Putative beta-lactamase (SCO3912), Streptomyces coelicolor

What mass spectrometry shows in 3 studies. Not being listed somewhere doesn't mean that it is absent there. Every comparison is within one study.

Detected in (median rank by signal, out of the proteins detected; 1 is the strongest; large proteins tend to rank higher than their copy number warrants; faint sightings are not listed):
cultured cells | rank 790 of 1800 (2 studies, 310 to 1300)

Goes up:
Streptomyces coelicolor colonies grown on SFM agar; strain 2H1I vs wild type: 4.9x (n=3)
Streptomyces coelicolor colonies grown on SFM agar; strain 9H1A vs wild type: 7.3x (n=3)